Lamtor5 Ragulator complex protein LAMTOR5, Mus musculus

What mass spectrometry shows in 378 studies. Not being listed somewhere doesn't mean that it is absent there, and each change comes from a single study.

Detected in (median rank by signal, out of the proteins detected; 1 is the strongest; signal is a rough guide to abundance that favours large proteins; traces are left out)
* oocytes and preimplantation embryos	#130 of 2600 (1 study)
* splenic red pulp macrophages	#300 of 6400 (1 study)
* renal proximal tubule cells	#240 of 2000 (1 study)
* peritoneal macrophages	#530 of 6800 (1 study)
* mast cells	#610 of 6600 (1 study)
* liver-recruited macrophages	#560 of 4600 (1 study)
* gonadal white adipocytes	#820 of 7600 (1 study)
* Hoxb8-derived macrophages	#730 of 5100 (2 studies, 410 to 1100)
* Renca cells	#330 of 920 (1 study)
* GT1-7 cells	#670 of 3700 (1 study)
* hematopoietic progenitor cells	#930 of 6600 (1 study)
* pancreatic cancer cells	#970 of 7100 (1 study)
* gonadal adipose tissue	#1000 of 6400 (1 study)
* calvarial osteoblasts	#900 of 4800 (1 study)
* femur	#850 of 3700 (2 studies, 830 to 880)
* 3T3-L1 adipocytes	#760 of 3000 (1 study)
* 1-cell embryo	#710 of 2500 (1 study)
* pelvis	#1100 of 6100 (1 study)
* forearm bone	#1200 of 6400 (1 study)
* hepatocytes	#1100 of 5300 (2 studies, 450 to 1800)
* intestine	#1400 of 7800 (2 studies, 890 to 1900)
* bone marrow-derived macrophages (Mus musculus with Mycobacterium avium)	#730 of 2100 (1 study)
* Hepa 1-6 cells	#1400 of 7800 (1 study)
* granulosa cells	#910 of 3200 (1 study)
* 2-cell embryo	#780 of 2200 (1 study)
* intestinal epithelial cells	#1400 of 7300 (1 study)
* liver sinusoidal endothelial cells	#1300 of 6500 (1 study)
* MII oocytes	#1000 of 3800 (2 studies, 740 to 1300)
* large intestine	#1500 of 7300 (1 study)
* mixed forebrain culture	#990 of 3300 (1 study)
* pulmonary artery smooth muscle cells	#820 of 2200 (1 study)
* bone marrow-derived dendritic cells	#1000 of 3200 (1 study)
* MutuDC cells	#1500 of 6400 (1 study)
* epididymal white adipose tissue	#1300 of 4800 (5 studies, 860 to 2200)
* dentate gyrus	#1400 of 4700 (1 study)
* AML cells	#1500 of 5600 (1 study)
* macrophages	#1600 of 5500 (2 studies, 750 to 2400)
* mini-oocytes	#1700 of 6000 (1 study)
* CD4+ T cells	#1600 of 5600 (3 studies, 780 to 3000)
* stomach	#1900 of 7700 (3 studies, 1700 to 2800)
* ovary	#2000 of 7900 (1 study)
* Y1 cells	#1300 of 3400 (1 study)
* pancreatic ductal adenocarcinoma xenograft (Homo sapiens with Mus musculus)	#1200 of 2800 (1 study)
* hippocampal CA pyramidal cell layer	#1400 of 3800 (1 study)
* Hoxb8-derived neutrophils	#1400 of 3900 (1 study)
* 4-cell embryo	#1400 of 3600 (2 studies, 820 to 1900)
* microglia	#1800 of 6000 (8 studies, middle half 1300 to 2800)
* subcutaneous white adipose tissue	#1800 of 6100 (3 studies, 880 to 2600)
* spermatocytes	#1900 of 7000 (1 study)
* E0771 cells	#1800 of 6000 (1 study)
* oocytes	#1000 of 2000 (4 studies, 61 to 2000)
* immortalized bone marrow-derived macrophages	#1400 of 3500 (3 studies, 390 to 1400)
* kidney medullary cells	#1500 of 4200 (1 study)
* pancreatic islets	#2000 of 7200 (4 studies, 1200 to 5200)
* RAW264.7 cells	#1700 of 4900 (3 studies, 1200 to 2300)
* RIL-175 cells	#1100 of 1900 (1 study)
* full-grown oocytes	#1400 of 3200 (2 studies, 710 to 2000)
* aorta	#1700 of 4800 (1 study)
* spinal cord stem cell cultures	#2200 of 7700 (1 study)
* preosteoclasts	#1800 of 5600 (1 study)
* spermatogonia	#2100 of 7300 (1 study)
* blood progenitor cells	#2300 of 8300 (1 study)
* small cell lung cancer cells	#1900 of 5700 (1 study)
* Hoxb8 progenitor cells	#1700 of 4800 (1 study)
* forepaw	#1100 of 1800 (1 study)
* tendon	#1200 of 2300 (1 study)
* fibroblasts	#2000 of 6400 (2 studies, 1700 to 2400)
* T cells	#2200 of 7400 (1 study)
* bone marrow	#2100 of 6200 (3 studies, 1600 to 3300)
* tibialis anterior muscle	#1200 of 2000 (1 study)
* cortical neurons	#1900 of 5100 (4 studies, 860 to 3000)
* pre-B cells	#1400 of 3000 (2 studies, 780 to 2100)
* skeletal muscle	#1700 of 4200 (6 studies, 1100 to 3300)
* hypothalamus	#2100 of 6300 (3 studies, 900 to 2800)
* neural stem cells	#1600 of 3600 (2 studies, 1300 to 1800)
* pericytes	#1900 of 5000 (1 study)
* preMegE bone marrow progenitors	#1700 of 4200 (1 study)
* C2C12 myotubes	#1600 of 3800 (3 studies, 1000 to 4700)
* dentate gyrus granule cell layer	#1600 of 3700 (1 study)
* cerebellum	#1900 of 4800 (6 studies, 1300 to 4800)
* 8-cell embryo	#1700 of 3900 (2 studies, 920 to 2400)
* spleen	#2400 of 7800 (8 studies, middle half 1500 to 3300)
* NIH-3T3 cells	#1700 of 4200 (2 studies, 1400 to 2100)
* embryonic cerebral cortex	#2100 of 6200 (2 studies, 1800 to 2500)
* glomerulus	#2200 of 6300 (1 study)
* B16-F10 cells	#2300 of 7400 (1 study)
* thymus	#2400 of 7800 (3 studies, 1800 to 5300)
* brown adipose tissue	#2000 of 5300 (6 studies, 1200 to 4100)
* brain endothelial cells	#1900 of 4900 (4 studies, 1500 to 2100)
* adipose tissue	#2200 of 6500 (1 study)
* spinal cord	#1600 of 3400 (2 studies, 1500 to 1800)
* CD8+ T cells	#2200 of 6100 (6 studies, 1300 to 2700)
* quadriceps muscle	#1800 of 4200 (2 studies, 590 to 3000)
* mammary tumor cells	#1500 of 2700 (1 study)
* preCFU-E bone marrow progenitors	#1900 of 4400 (1 study)
* lung	#2300 of 6300 (13 studies, middle half 1700 to 3300)
* iKras PDAC cells	#2100 of 5100 (1 study)
* MIN6 cells	#2700 of 8300 (1 study)
* KP-1 cells	#1800 of 3600 (1 study)
* heart	#2000 of 4500 (18 studies, middle half 1400 to 2700)
* kidney	#2300 of 6300 (12 studies, middle half 1800 to 2900)
* Ba/F3 cells	#2100 of 4900 (3 studies, 1800 to 2700)
* spleen T cells	#1700 of 3300 (1 study)
* cortical cultures (Mus musculus with Human alphaherpesvirus 1)	#1900 of 4100 (1 study)
* astrocytes	#2500 of 6800 (2 studies, 2100 to 2900)
* soleus muscle	#1600 of 2700 (3 studies, 420 to 2100)
* embryonic fibroblasts	#2000 of 4500 (16 studies, middle half 1400 to 3000)
* heart left ventricle	#2000 of 4200 (1 study)
* kidney tubules	#2400 of 6100 (2 studies, 2200 to 2600)
* AML12 cells	#2000 of 4100 (3 studies, 890 to 5100)
* jejunum	#2600 of 6700 (2 studies, 2500 to 2600)
* blood basophils	#1900 of 3700 (1 study)
* left ventricle	#2200 of 4900 (3 studies, 2000 to 2800)
* colon epithelium (Mus musculus with Citrobacter rodentium)	#2500 of 6300 (1 study)
* colon	#3000 of 8800 (3 studies, 1700 to 4300)
* rectus femoris muscle	#1700 of 2700 (1 study)
* blastocyst	#2300 of 5100 (2 studies, 960 to 3600)
* cardiac outflow tract	#2500 of 6200 (1 study)
* cytotoxic T cells	#2500 of 6000 (3 studies, 1300 to 3000)
* fetal liver HSPCs	#2000 of 3800 (1 study)
* intestinal organoids	#2100 of 4400 (2 studies, 1600 to 2600)
* striatum	#2300 of 5200 (4 studies, 2300 to 4300)
* cortico-hippocampal neurons	#2000 of 3800 (1 study)
* NCU10K cells	#2000 of 3600 (1 study)
* bone marrow-derived macrophages	#1900 of 3600 (11 studies, middle half 800 to 3100)
* KPK cells	#2000 of 3700 (1 study)
* cortex	#1900 of 3400 (2 studies, 1500 to 2300)
* lineage-negative bone marrow cells	#2100 of 4000 (1 study)
* round spermatids	#2600 of 6100 (2 studies, 2300 to 2900)
* brain	#2600 of 5800 (22 studies, middle half 2200 to 3200)
* embryonic stem cells	#2400 of 5000 (14 studies, middle half 2000 to 3000)
* calvaria	#2300 of 4600 (1 study)
* morula	#2300 of 4300 (2 studies, 1700 to 2800)
* colon epithelial cells	#2900 of 6800 (3 studies, 2800 to 2900)
* left atrium	#2600 of 5500 (1 study)
* cortical cultures	#2300 of 4200 (1 study)
* bone marrow inflammatory monocytes	#2900 of 6700 (1 study)
* right ventricle	#2500 of 5000 (2 studies, 1900 to 3100)
* cerebral cortex	#2900 of 6800 (7 studies, 1200 to 5000)
* lung tumor	#2600 of 5500 (1 study)
* bEnd.3 cells	#2600 of 5300 (2 studies, 2100 to 3100)
* hippocampus	#2500 of 4800 (14 studies, middle half 2300 to 2800)
* liver	#2800 of 5700 (36 studies, middle half 2200 to 3300)
* lung neutrophils	#2300 of 3800 (1 study)
* neuroblastoma tumor	#3300 of 8200 (2 studies, 1100 to 5500)
* right atrium	#2700 of 5500 (1 study)
* retina	#2600 of 4800 (3 studies, 1900 to 2600)
* heart infarct border zone	#2000 of 2900 (1 study)
* primary myoblasts	#2600 of 5000 (2 studies, 2100 to 3200)
* sperm	#2400 of 4200 (1 study)
* gastrocnemius muscle	#2600 of 4700 (2 studies)
* IMG microglial cells	#3400 of 7700 (2 studies, 2600 to 4200)
* lung adenocarcinoma cells	#2900 of 5500 (1 study)
* reprogrammed hepatocytes	#2400 of 3800 (1 study)
* spinal cord macrophages	#3600 of 8400 (1 study)
* small intestine	#3000 of 6000 (2 studies, 2800 to 3200)
* hippocampal neurons	#3400 of 7300 (2 studies, 2700 to 4000)
* dorsal root ganglion	#3700 of 8800 (2 studies, 3500 to 3900)
* lung fibroblasts	#3400 of 7100 (1 study)
* mIMCD-3 cells	#2700 of 4700 (1 study)
* testis	#3700 of 8400 (3 studies, 3400 to 5000)
* corpus callosum	#2700 of 4500 (1 study)
* alveolar macrophages	#2700 of 4000 (1 study)
* sciatic nerve	#3500 of 6700 (4 studies, 1300 to 4000)
* bone marrow pro/pre-B cells	#2800 of 4200 (1 study)
* thalamus	#4200 of 8800 (1 study)
* immortalized macrophages	#3100 of 4900 (1 study)
* peritoneal exudate cells	#3100 of 4700 (1 study)
* pancreas	#3900 of 7400 (2 studies, 2600 to 5200)
* retinal progenitor cells	#3200 of 4700 (1 study)
* glomeruli	#4600 of 9700 (1 study)
* activated splenocytes	#3300 of 5000 (1 study)
* muscle stem cells	#3600 of 5900 (2 studies, 3300 to 3800)
* pluripotent stem cells	#4100 of 7000 (1 study)
* nucleus accumbens	#3600 of 5400 (1 study)
* diaphragm	#3900 of 6100 (1 study)
* prefrontal cortex	#4000 of 6400 (1 study)
* CGR8 cells	#4000 of 6000 (1 study)
* embryo head	#4500 of 7400 (1 study)
* visceral adipose tissue	#5000 of 8700 (1 study)
* B cells	#4600 of 7500 (1 study)
* somites	#4900 of 7800 (1 study)
* podocytes	#4900 of 7400 (1 study)
* subcutaneous adipose tissue	#5300 of 8700 (1 study)
* anterior presomitic mesoderm	#5100 of 7800 (1 study)
* posterior presomitic mesoderm	#5100 of 7400 (1 study)
* hepatoma cells	#5900 of 8600 (1 study)

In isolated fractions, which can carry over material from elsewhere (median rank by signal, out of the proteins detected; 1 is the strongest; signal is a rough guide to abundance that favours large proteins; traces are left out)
* RAW264.7 cells, phagosomes	#170 of 2800 (1 study)
* E0771 LM2 cells, plasma membrane	#250 of 3300 (1 study)
* kidney, nuclear extract	#570 of 7200 (1 study)
* GT1-7 cells, light organelle pellet	#440 of 3500 (1 study)
* heart, membranes	#390 of 2700 (1 study)
* gonadal white adipocytes, culture medium	#700 of 6900 (1 study)
* lung, nuclear extract	#840 of 7400 (1 study)
* cortical neuron soma, soma	#750 of 5800 (1 study)
* embryonic stem cells, nucleus	#1100 of 6700 (1 study)
* cortical neuron neurites, neurites	#1000 of 4500 (1 study)
* J774 macrophages, light membranes	#880 of 3100 (1 study)
* liver, nuclear extract	#1500 of 6500 (1 study)
* brain endothelial cells, extracellular vesicles	#1400 of 4900 (1 study)
* inferior colliculus, synaptosome-enriched P2 fraction	#1400 of 4700 (1 study)

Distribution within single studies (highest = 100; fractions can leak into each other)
* lung 100, spleen 52, kidney 33, thymus 29
* MII oocytes 100, 4-cell embryo 60, late 2-cell embryo 59, late 1-cell embryo 45, down to blastocyst 23
* microglia 100, BV-2 cells 12
* subcutaneous white adipose tissue 100, kidney 94, gonadal adipose tissue 83, liver 75, down to bone marrow 16
* fractions of neural stem cells: cytosol 100, whole 64, nucleus 38

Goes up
* trametinib plus nintedanib (7 days) vs untreated, in secreted proteins in concentrated culture supernatant of mouse 9091 pancreatic cancer cells: 1.8-fold (n=3)
* activated vs naive, in primary B cells from mouse lymph nodes: 13-fold (n=3)
* anti-CD40 (40 h) vs naive, in B cells purified from lymph nodes of adult C57BL/6 mice: 2.9-fold (n=3)
* anti-CD40 + IL-4 (40 h) vs naive, in B cells purified from lymph nodes of adult C57BL/6 mice: 1.7-fold (n=3)
* anti-IgM (40 h) vs naive, in B cells purified from lymph nodes of adult C57BL/6 mice: 3.6-fold (n=3)
* anti-IgM + anti-CD40 (40 h) vs naive, in B cells purified from lymph nodes of adult C57BL/6 mice: 3.1-fold (n=3); this study has 2 more such comparisons
* leukemia with heterozygous mutant IL7R vs control pro/pre-B cells, in sorted CD45-intermediate B220-intermediate IgM-negative pro- and pre-B cell precursors from bone marrow of mice: 1.6-fold (n=3)
* cold (6 °C) for 7 days vs thermoneutrality (30 °C), in crude mitochondrial fraction from brown adipose tissue of adult mice: 3.3-fold (n=3)
* lysolecithin lesion at 7 dpi vs no injection, in corpus callosum of mice: 1.9-fold (n=4)
* lysolecithin lesion at 14 dpi vs no injection, in corpus callosum of mice: 1.6-fold (n=5)
* CYLD-deficient vs wild-type, day 4 of reprogramming, in mouse embryonic fibroblasts and early iPSC colonies during reprogramming with Yamanaka factors: 1.7-fold (n=3)
* 48 h vs 0 h, in mouse embryonic stem cell-derived gastruloids: 1.6-fold (n=3)
* 72 h vs 0 h, in mouse embryonic stem cell-derived gastruloids: 1.6-fold (n=3)
* heterozygous Chchd10 mutant knock-in vs wild type, in heart tissue of mice: 1.3-fold (n=4)
* day 4 neutrophils vs day 0 progenitors, control cells, in neutrophils differentiated from mouse Hoxb8 cells for 4 days vs mouse Hoxb8 cell-derived progenitors, before differentiation: 1.6-fold (n=3)
* wild-type Citrobacter rodentium infection vs uninfected, in intestinal epithelial cells isolated from the colon of mice: 1.4-fold (n=2)
* hepatocyte-specific Atg7 knockout vs control, in cytoplasmic fraction of livers from 3-month-old C57BL/6 mice: 1.7-fold
* HCC recurrence vs no recurrence, in distant normal liver tissue of mice with hepatocellular carcinoma: 1.8-fold (n=7)
* Cln3Δex7/8 homozygous vs control, at 3 months of age, in acutely isolated (CD11b MACS) microglia from mice: 1.7-fold (n=5)
* postnatal day 15 vs day 10, in oocytes isolated from mouse ovaries: 1.5-fold (n=6)
* Mycobacterium abscessus infection vs uninfected, in microvesicles isolated from culture medium of mouse RAW 264.7 macrophages: 2-fold (n=3)
* zygotene vs leptotene spermatocytes, in sorted male germ cells from mouse testis: 2-fold (n=3)
* cold (5 °C) vs thermoneutral (30 °C), 3 weeks, in subcutaneous white adipose tissue of male C57BL/6J mice: 2.5-fold (n=5)

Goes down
* LPS and IL-4 (24 h) vs naive, in CD19+ B cells sorted from lymph nodes of adult C57BL/6 mice: 1.9-fold (n=3)
* blastocyst vs full-grown oocyte, in blastocysts from C57BL/6J female x PWK/PhJ male mice, cultured in vitro from 8-cell embryos vs full-grown oocytes of C57BL/6J female mice: 1.6-fold (n=2)
* 2iL to serum/LIF for 1 day vs 2iL, in mouse E14Tg2a embryonic stem cells: 1.8-fold (n=3)
* 2iL to serum/LIF for 3 days vs 2iL, in mouse E14Tg2a embryonic stem cells: 2.1-fold (n=3)
* Mycobacterium tuberculosis infection (MOI 5, 24 h) vs uninfected, in J774.2 mouse macrophage cells: 1.6-fold (n=3)
* late 1-cell embryo vs MII oocyte, in mouse oocytes and preimplantation embryos: 2-fold (n=3)
* tirapazamine-resistant subline (kept in 5 µM tirapazamine) vs parental line, in mouse MH22a hepatoma cells: 1.3-fold (n=3)
* APP NL-G-F knock-in vs wild type, 12 months old, in CD11b-positive microglia isolated from cerebrum of mice: 1.9-fold (n=3)
* valinomycin vs vehicle, in mouse NIH-3T3 fibroblasts: quantified only in DMSO control (n=3)
* 24 h 2D culture of primary hepatocytes vs whole liver, in primary hepatocytes isolated from liver of adult male C57BL/6NTac mice and 2D-cultured vs liver of adult male C57BL/6NTac mice: 3.7-fold (n=8)

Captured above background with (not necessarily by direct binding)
* LysoTag lysosome IP vs mock IP, wild-type VPS35, in anti-HA pull-downs from immortalized mouse embryonic fibroblasts: quantified only in WT lysosome IP (n=6)
* LysoTag lysosome IP vs mock IP, VPS35 D620N, in anti-HA pull-downs from immortalized mouse embryonic fibroblasts: 200-fold (n=6)
* LysoTag lysosome IP vs mock IP, in anti-HA pull-downs from homozygous VPS35 D620N knock-in mouse embryonic fibroblasts: 28-fold (n=6)
* TMEM192-3xHA Lyso-IP vs TMEM192-2xFlag control IP, in lysosomal immunoprecipitates from doxycycline-inducible Cas9 mouse embryonic fibroblasts expressing TMEM192 tags: 3-fold (n=4)
* LysoTag (L+) lysosome IP vs control (L-) IP, in lysosome immunoprecipitates from liver of adult mice: 150-fold (n=3)
* TMEM192-3xHA anti-HA LysoIP vs untagged background, cells without human APOE, in anti-HA lysosome immunoprecipitates from mouse Neuro-2a neuroblastoma cells: 20-fold (n=3)
* TMEM192-3xHA anti-HA LysoIP vs untagged background, cells expressing human APOE3, in anti-HA lysosome immunoprecipitates from mouse Neuro-2a neuroblastoma cells: 13-fold (n=3)
* TMEM192-3xHA anti-HA LysoIP vs untagged background, cells expressing human APOE4, in anti-HA lysosome immunoprecipitates from mouse Neuro-2a neuroblastoma cells: 16-fold (n=3)

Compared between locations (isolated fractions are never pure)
* kidney vs brain, in Mus musculus: 1.4-fold higher (n=2)
* kidney vs liver, ZT4, in Mus musculus nuclear extract: 3.3-fold higher (n=3)
* kidney vs liver, ZT7, in Mus musculus nuclear extract: 4.6-fold higher (n=3)
* lung vs kidney, in Mus musculus: 2.2-fold higher (n=3)
* lung vs liver, ZT7, in Mus musculus nuclear extract: 4.6-fold higher (n=3)
* nucleus vs cytosol, in mouse neural stem cells: 2.7-fold lower (n=4)
* thymus vs spleen, in Mus musculus: 1.8-fold lower (n=3)